**KDN**

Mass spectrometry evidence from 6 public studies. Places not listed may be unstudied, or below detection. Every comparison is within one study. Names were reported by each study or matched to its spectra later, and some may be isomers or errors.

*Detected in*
• larva (Danio rerio); 1 study
• fibroblasts (Homo sapiens); 1 study
• urine (Homo sapiens); 1 study
• skeletal muscle (Mus musculus); 1 study
• soft tissue sarcoma (Mus musculus); 1 study
• liver (Mus musculus); 1 study
• urine (Rattus norvegicus); 1 study